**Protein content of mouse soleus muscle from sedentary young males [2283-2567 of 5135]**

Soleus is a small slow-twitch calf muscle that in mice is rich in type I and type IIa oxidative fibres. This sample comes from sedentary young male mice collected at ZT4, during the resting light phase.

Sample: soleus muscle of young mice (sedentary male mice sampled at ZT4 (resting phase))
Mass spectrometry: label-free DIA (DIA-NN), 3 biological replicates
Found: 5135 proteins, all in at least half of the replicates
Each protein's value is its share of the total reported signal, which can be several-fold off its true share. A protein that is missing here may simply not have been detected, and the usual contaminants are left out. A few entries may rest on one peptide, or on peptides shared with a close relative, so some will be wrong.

Fam114a2 Protein FAM114A2; 12 ppm
Herc4 Probable E3 ubiquitin-protein ligase HERC4; 12 ppm
Elp1 Elongator complex protein 1; 12 ppm
Klc2 Kinesin light chain; 12 ppm
Grcc10 Protein C10; 12 ppm
Trim16 Tripartite motif-containing protein 16; 12 ppm
Septin11 Septin-11; 12 ppm
Mreg Melanoregulin; 12 ppm
Mob4 MOB-like protein phocein; 12 ppm
Mfsd3 Major facilitator superfamily domain-containing protein 3; 12 ppm
Uqcc2 Ubiquinol-cytochrome c reductase complex assembly factor 2; 12 ppm
Tmlhe Trimethyllysine dioxygenase, mitochondrial; 12 ppm
Agrn Agrin; 12 ppm
Maip1 m-AAA protease-interacting protein 1, mitochondrial; 12 ppm
Itgb1bp2 Integrin beta-1-binding protein 2; 12 ppm
Gna11 Guanine nucleotide-binding protein subunit alpha-11; 12 ppm
Dcaf8 DDB1- and CUL4-associated factor 8; 12 ppm
Nmt1 Glycylpeptide N-tetradecanoyltransferase 1; 12 ppm
Copb2 Coatomer subunit beta'; 11 ppm
Btf3l4 Transcription factor BTF3 homolog 4; 11 ppm
Snx5 Sorting nexin-5; 11 ppm
Hook3 Protein Hook homolog 3; 11 ppm
Ctsl Procathepsin L; 11 ppm
Nadk2 NAD kinase 2, mitochondrial; 11 ppm
Sec31a Protein transport protein Sec31A; 11 ppm
Mrps7 Small ribosomal subunit protein uS7m; 11 ppm
Lancl2 LanC-like protein 2; 11 ppm
Stxbp3 Syntaxin-binding protein 3; 11 ppm
Mrpl41 Large ribosomal subunit protein mL41; 11 ppm
Pgm2 Phosphopentomutase; 11 ppm
Sntb2 Beta-2-syntrophin; 11 ppm
Babam1 BRISC and BRCA1-A complex member 1; 11 ppm
Tuba1a Tubulin alpha-1A chain; 11 ppm
Nudt3 Diphosphoinositol polyphosphate phosphohydrolase 1; 11 ppm
Itgb4 Integrin beta-4; 11 ppm
Sod3 Extracellular superoxide dismutase [Cu-Zn]; 11 ppm
Fam136a Protein FAM136A; 11 ppm
Prkab2 5'-AMP-activated protein kinase subunit beta-2; 11 ppm
Fastkd2 FAST kinase domain-containing protein 2, mitochondrial; 11 ppm
Dpep1 Dipeptidase 1; 11 ppm
Flii Protein flightless-1 homolog; 11 ppm
Stat5b Signal transducer and activator of transcription 5B; 11 ppm
G6pc3 Glucose-6-phosphatase 3; 11 ppm
Cd38 ADP-ribosyl cyclase/cyclic ADP-ribose hydrolase 1; 11 ppm
Mob2 MOB kinase activator 2; 11 ppm
Tmem167a Protein kish-A; 11 ppm
Mrpl11 Large ribosomal subunit protein uL11m; 11 ppm
Tbc1d17 TBC1 domain family member 17; 11 ppm
Gga1 ADP-ribosylation factor-binding protein GGA1; 11 ppm
Tmed1 Transmembrane emp24 domain-containing protein 1; 11 ppm
Ano10 Anoctamin-10; 11 ppm
Vps36 Vacuolar protein-sorting-associated protein 36; 11 ppm
Alpk3 Alpha-protein kinase 3; 11 ppm
Afg3l1 Mitochondrial inner membrane m-AAA protease component AFG3L1; 11 ppm
Cd47 Leukocyte surface antigen CD47; 11 ppm
Ppip5k1 Inositol hexakisphosphate and diphosphoinositol-pentakisphosphate kinase 1; 11 ppm
Inhca Inhibitor of carbonic anhydrase; 11 ppm
Tbc1d9b TBC1 domain family member 9B; 11 ppm
Abi3bp ABI family member 3 binding protein; 11 ppm
Drg1 Developmentally-regulated GTP-binding protein 1; 11 ppm
Smap2 Stromal membrane-associated protein 2; 11 ppm
Cox16 Cytochrome c oxidase assembly protein COX16 homolog, mitochondrial; 11 ppm
Palmd Palmdelphin; 11 ppm
Sec16a Protein transport protein Sec16A; 11 ppm
Asb2 Ankyrin repeat and SOCS box protein 2; 11 ppm
Hacd3 Very-long-chain (3R)-3-hydroxyacyl-CoA dehydratase 3; 11 ppm
Lsm7 U6 snRNA-associated Sm-like protein LSm7; 11 ppm
Tspo Translocator protein; 11 ppm
Pigu GPI-anchor transamidase component PIGU; 11 ppm
Lcmt1 Leucine carboxyl methyltransferase 1; 11 ppm
Pcid2 PCI domain-containing protein 2; 11 ppm, seen in 2 of 3
RO60 RNA-binding protein Ro60; 11 ppm
Mief2 Mitochondrial dynamics protein MID49; 11 ppm
Usp7 Ubiquitin carboxyl-terminal hydrolase 7; 11 ppm
Rnf31 E3 ubiquitin-protein ligase RNF31; 11 ppm
Rcn3 Reticulocalbin-3; 11 ppm
Trmt112 Multifunctional methyltransferase subunit TRM112-like protein; 11 ppm
Cdc16 Cell division cycle protein 16 homolog; 11 ppm
Nagk N-acetyl-D-glucosamine kinase; 11 ppm
Ilf2 Interleukin enhancer-binding factor 2; 11 ppm
Ccdc43 Coiled-coil domain-containing protein 43; 11 ppm
Myo1d Unconventional myosin-Id; 11 ppm
U2af2 Splicing factor U2AF 65 kDa subunit; 11 ppm
Gls Glutaminase kidney isoform, mitochondrial; 11 ppm
Lama5 Laminin subunit alpha-5; 11 ppm
Aldh3a2 Aldehyde dehydrogenase family 3 member A2; 11 ppm
TCAIM T-cell activation inhibitor, mitochondrial; 11 ppm
Itih3 Inter-alpha-trypsin inhibitor heavy chain H3; 11 ppm
Tefm Transcription elongation factor, mitochondrial; 11 ppm
Mtch1 Mitochondrial carrier homolog 1; 11 ppm
Lamtor2 Ragulator complex protein LAMTOR2; 11 ppm
Kif1b Kinesin family member 1B; 11 ppm
Sparcl1 SPARC-like protein 1; 11 ppm
Emc2 ER membrane protein complex subunit 2; 11 ppm
Yes1 Tyrosine-protein kinase Yes; 11 ppm
Gpihbp1 Glycosylphosphatidylinositol-anchored high density lipoprotein-binding protein 1; 11 ppm
Tfrc Transferrin receptor protein 1; 11 ppm
Mapre3 Microtubule-associated protein RP/EB family member 3; 11 ppm
Stk39 STE20/SPS1-related proline-alanine-rich protein kinase; 11 ppm
Mtor Serine/threonine-protein kinase mTOR; 11 ppm
Ube2i SUMO-conjugating enzyme UBC9; 11 ppm
Colgalt1 Procollagen galactosyltransferase 1; 11 ppm
Mlf2 Myeloid leukemia factor 2; 11 ppm
Efemp1 EGF-containing fibulin-like extracellular matrix protein 1; 11 ppm
Vps26b Vacuolar protein sorting-associated protein 26B; 11 ppm
Ewsr1 RNA-binding protein EWS; 11 ppm
Rab8a Ras-related protein Rab-8A; 11 ppm
Ifitm3 Interferon-induced transmembrane protein 3; 11 ppm
Fntb Protein farnesyltransferase subunit beta; 11 ppm
Snu13 NHP2-like protein 1; 11 ppm
Rbbp9 Serine hydrolase RBBP9; 11 ppm
Smpd2 Sphingomyelin phosphodiesterase 2; 11 ppm
Srp68 Signal recognition particle subunit SRP68; 11 ppm
Lrrfip2 Leucine-rich repeat flightless-interacting protein 2; 11 ppm
Itih4 Inter alpha-trypsin inhibitor, heavy chain 4; 11 ppm
Slc25a13 Electrogenic aspartate/glutamate antiporter SLC25A13, mitochondrial; 11 ppm
Gbp9 cDNA sequence BC057170; 11 ppm
Ube2g1 Ubiquitin-conjugating enzyme E2 G1; 11 ppm
Cr2 Complement component receptor 1-like protein; 11 ppm, seen in 2 of 3
Pip4p2 Type 2 phosphatidylinositol 4,5-bisphosphate 4-phosphatase; 11 ppm
Irgm1 Immunity-related GTPase family M protein 1; 11 ppm
Srpk2 SRSF protein kinase 2; 11 ppm
Tra2b Transformer-2 protein homolog beta; 11 ppm
Rtn3 Reticulon-3; 11 ppm
Rabggta Geranylgeranyl transferase type-2 subunit alpha; 11 ppm
Gba1 Lysosomal acid glucosylceramidase; 11 ppm
Rhoc Rho-related GTP-binding protein RhoC; 11 ppm
Ate1 Arginyl-tRNA--protein transferase 1; 11 ppm
Rhot1 Mitochondrial Rho GTPase 1; 11 ppm
Zyg11b Protein zyg-11 homolog B; 11 ppm
Chchd7 Coiled-coil-helix-coiled-coil-helix domain-containing protein 7; 11 ppm
Umps Uridine 5'-monophosphate synthase; 11 ppm
Sun1 SUN domain-containing protein 1; 11 ppm
Chmp4b Charged multivesicular body protein 4b; 11 ppm
Thnsl1 Threonine synthase-like 1; 11 ppm
Mrps6 Small ribosomal subunit protein bS6m; 11 ppm
Tapt1 Transmembrane anterior posterior transformation protein 1; 10 ppm
Ttll12 Tubulin--tyrosine ligase-like protein 12; 10 ppm
Afm Afamin; 10 ppm
Ap1g1 AP-1 complex subunit gamma-1; 10 ppm
Osbpl9 Oxysterol-binding protein; 10 ppm
Flad1 FAD synthase; 10 ppm
Pla2g12a Group XIIA secretory phospholipase A2; 10 ppm
Usp10 Ubiquitin carboxyl-terminal hydrolase 10; 10 ppm
Alox12 Polyunsaturated fatty acid lipoxygenase ALOX12; 10 ppm
Ddx19a ATP-dependent RNA helicase DDX19A; 10 ppm
Hras GTPase HRas; 10 ppm
Rer1 Protein RER1; 10 ppm
Hddc2 5'-deoxynucleotidase HDDC2; 10 ppm
Itfg1 T-cell immunomodulatory protein; 10 ppm
Erc1 ELKS/Rab6-interacting/CAST family member 1; 10 ppm
Fam120c Constitutive coactivator of PPAR-gamma-like protein 2; 10 ppm
Hnrnpdl Heterogeneous nuclear ribonucleoprotein D-like; 10 ppm
Acad11 Acyl-CoA dehydrogenase family member 11; 10 ppm
Vps45 Vacuolar protein sorting-associated protein 45; 10 ppm
Ubxn6 UBX domain-containing protein 6; 10 ppm
Cpne3 Copine-3; 10 ppm
Strn Striatin; 10 ppm
Atpaf2 ATP synthase mitochondrial F1 complex assembly factor 2; 10 ppm
Coa6 Cytochrome c oxidase assembly factor 6 homolog; 10 ppm
Snx27 Sorting nexin-27; 10 ppm
Yars2 Tyrosine--tRNA ligase, mitochondrial; 10 ppm
Glul Glutamine synthetase; 10 ppm
Zer1 Protein zer-1 homolog; 10 ppm
Mmgt1 ER membrane protein complex subunit 5; 10 ppm
Snrpb/Snrpn Small nuclear ribonucleoprotein-associated protein B; 10 ppm
Arf4 ADP-ribosylation factor 4; 10 ppm
Mcat Malonyl-CoA-acyl carrier protein transacylase, mitochondrial; 10 ppm
Exosc10 Exosome complex component 10; 10 ppm
Gadd45gip1 Large ribosomal subunit protein mL64; 10 ppm
Sf3b1 Splicing factor 3B subunit 1; 10 ppm
Gbf1 Golgi-specific brefeldin A-resistance guanine nucleotide exchange factor 1; 10 ppm
Nt5dc3 5'-nucleotidase domain-containing protein 3; 10 ppm
Rcn2 Reticulocalbin-2; 10 ppm
Gosr2 Golgi SNAP receptor complex member 2; 10 ppm
Masp1 Mannan-binding lectin serine protease 1; 10 ppm
Tmem223 Transmembrane protein 223; 10 ppm
Mycbp c-Myc-binding protein; 10 ppm
Vta1 Vacuolar protein sorting-associated protein VTA1 homolog; 10 ppm
Hsd17b11 Estradiol 17-beta-dehydrogenase 11; 10 ppm
Cradd Death domain-containing protein CRADD; 10 ppm
Gpn1 GPN-loop GTPase 1; 10 ppm
Popdc1 Popeye domain-containing protein 1; 10 ppm
Gucy2e Retinal guanylyl cyclase 1; 10 ppm
Ssb Lupus La protein homolog; 10 ppm
Dohh Deoxyhypusine hydroxylase; 10 ppm
Ctdnep1 CTD nuclear envelope phosphatase 1; 10 ppm
CEFIP Cardiac-enriched FHL2-interacting protein; 10 ppm
Fscn1 Fascin; 10 ppm
Rasip1 Ras-interacting protein 1; 10 ppm
Rad50 DNA repair protein RAD50; 10 ppm, seen in 2 of 3
Pfdn1 Prefoldin subunit 1; 10 ppm
Lpp Lipoma-preferred partner homolog; 10 ppm
Adss2 Adenylosuccinate synthetase isozyme 2; 10 ppm
Dguok Deoxyguanosine kinase, mitochondrial; 10 ppm
Igbp1 Immunoglobulin-binding protein 1; 10 ppm
Pdgfrb Platelet-derived growth factor receptor beta; 10 ppm
Eif4a3 Eukaryotic initiation factor 4A-III; 10 ppm
Dctn4 Dynactin subunit 4; 10 ppm
Hmga1 High mobility group protein HMG-I/HMG-Y; 10 ppm
Tm9sf3 Transmembrane 9 superfamily member 3; 10 ppm
Akt2 RAC-beta serine/threonine-protein kinase; 9.9 ppm
P4ha1 Prolyl 4-hydroxylase subunit alpha-1; 9.9 ppm
Mark2 Serine/threonine-protein kinase MARK2; 9.9 ppm
Hprt1 Hypoxanthine-guanine phosphoribosyltransferase; 9.9 ppm
Uchl5 Ubiquitin carboxyl-terminal hydrolase isozyme L5; 9.9 ppm
Lipe Hormone-sensitive lipase; 9.9 ppm
Setd7 Histone-lysine N-methyltransferase SETD7; 9.9 ppm
Zmpste24 CAAX prenyl protease 1 homolog; 9.9 ppm
Ist1 IST1 homolog; 9.9 ppm
Atp13a1 Endoplasmic reticulum transmembrane helix translocase; 9.9 ppm
Hcfc1 Host cell factor 1; 9.9 ppm
Mrpl13 Large ribosomal subunit protein uL13m; 9.9 ppm
Uba2 SUMO-activating enzyme subunit 2; 9.9 ppm
Ndufaf7 Protein arginine methyltransferase NDUFAF7, mitochondrial; 9.9 ppm
Nploc4 Nuclear protein localization protein 4 homolog; 9.8 ppm
Mrpl38 Large ribosomal subunit protein mL38; 9.8 ppm
Sh3bgrl Adapter Sh3bgrl; 9.8 ppm
Alkbh3 Alpha-ketoglutarate-dependent dioxygenase alkB homolog 3; 9.8 ppm
Ap3d1 AP-3 complex subunit delta-1; 9.8 ppm
Icam2 Intercellular adhesion molecule 2; 9.8 ppm
Mrps9 Small ribosomal subunit protein uS9m; 9.8 ppm
Map1a Microtubule-associated protein 1 A; 9.7 ppm
Cars2 Probable cysteine--tRNA ligase, mitochondrial; 9.7 ppm
Q7M084 Kininogen, LMW; 9.7 ppm
Rcsd1 CapZ-interacting protein; 9.7 ppm
Plin5 Perilipin-5; 9.7 ppm
Kcnj11 ATP-sensitive inward rectifier potassium channel 11; 9.7 ppm
Nptn Neuroplastin; 9.7 ppm
Sec61a1 Protein transport protein Sec61 subunit alpha isoform 1; 9.7 ppm
Scn4a Sodium channel protein type 4 subunit alpha; 9.7 ppm
Ly6a Lymphocyte antigen 6A-2/6E-1; 9.6 ppm
Mrpl55 Large ribosomal subunit protein mL55; 9.6 ppm
Mrpl19 Large ribosomal subunit protein bL19m; 9.6 ppm
Ppp4c Serine/threonine-protein phosphatase 4 catalytic subunit; 9.6 ppm
Vtn Vitronectin; 9.6 ppm
Mrpl37 Large ribosomal subunit protein mL37; 9.6 ppm
Mrps34 Small ribosomal subunit protein mS34; 9.6 ppm
Arhgap1 Rho GTPase activating protein 1; 9.6 ppm
Gm49804 Small ribosomal subunit protein eS10; 9.6 ppm
Tinagl1 Tubulointerstitial nephritis antigen-like; 9.6 ppm
Pdxk Pyridoxal kinase; 9.6 ppm
Mrps11 Small ribosomal subunit protein uS11m; 9.5 ppm
Nit2 Omega-amidase NIT2; 9.5 ppm
Rps6kb2 Ribosomal protein S6 kinase beta-2; 9.5 ppm
Gamt Guanidinoacetate N-methyltransferase; 9.5 ppm, seen in 2 of 3
Clasp1 CLIP-associating protein 1; 9.5 ppm
Gfer FAD-linked sulfhydryl oxidase ALR; 9.5 ppm
Fkbp4 Peptidyl-prolyl cis-trans isomerase FKBP4; 9.5 ppm
Mfge8 Lactadherin; 9.5 ppm
Camk1 Calcium/calmodulin-dependent protein kinase type 1; 9.5 ppm
Erap1 Endoplasmic reticulum aminopeptidase 1; 9.5 ppm
Smdt1 Essential MCU regulator, mitochondrial; 9.5 ppm
Arpc1b Actin-related protein 2/3 complex subunit 1B; 9.5 ppm
Gorasp2 Golgi reassembly-stacking protein 2; 9.5 ppm
Oxsm 3-oxoacyl-[acyl-carrier-protein] synthase, mitochondrial; 9.5 ppm
Egfr Epidermal growth factor receptor; 9.5 ppm
U2surp U2 snRNP-associated SURP motif-containing protein; 9.5 ppm
Mrps15 Small ribosomal subunit protein uS15m; 9.5 ppm
Erlin2 Erlin-2; 9.5 ppm
Saraf Store-operated calcium entry-associated regulatory factor; 9.5 ppm
Nudt16 U8 snoRNA-decapping enzyme; 9.5 ppm
Ptbp2 Polypyrimidine tract-binding protein 2; 9.4 ppm
Syne2 Nesprin-2; 9.4 ppm
Micu1 Calcium uptake protein 1, mitochondrial; 9.4 ppm
Vcpip1 Deubiquitinating protein VCPIP1; 9.4 ppm
Actr1b Beta-centractin; 9.4 ppm
Thy1 Thy-1 membrane glycoprotein; 9.4 ppm
Snrpg Small nuclear ribonucleoprotein G; 9.4 ppm
Khdrbs1 KH domain-containing, RNA-binding, signal transduction-associated protein 1; 9.4 ppm
Hmgn5 High mobility group nucleosome-binding domain-containing protein 5; 9.4 ppm
Dip2c Dip2c protein; 9.4 ppm
Nde1 Nuclear distribution protein nudE homolog 1; 9.4 ppm
Phyh Phytanoyl-CoA dioxygenase, peroxisomal; 9.4 ppm
Smc3 Structural maintenance of chromosomes protein 3; 9.4 ppm
Guk1 Guanylate kinase; 9.4 ppm
Atp2b4 Calcium-transporting ATPase; 9.4 ppm
Ptpmt1 Phosphatidylglycerophosphatase and protein-tyrosine phosphatase 1; 9.4 ppm
Them6 Protein THEM6; 9.4 ppm
Lpcat3 Lysophospholipid acyltransferase 5; 9.3 ppm
Dusp28 Dual specificity phosphatase 28; 9.3 ppm
Ufl1 E3 UFM1-protein ligase 1; 9.3 ppm
Mrps2 Small ribosomal subunit protein uS2m; 9.3 ppm
Dnajb11 DnaJ homolog subfamily B member 11; 9.3 ppm
Ppcs Phosphopantothenate--cysteine ligase; 9.3 ppm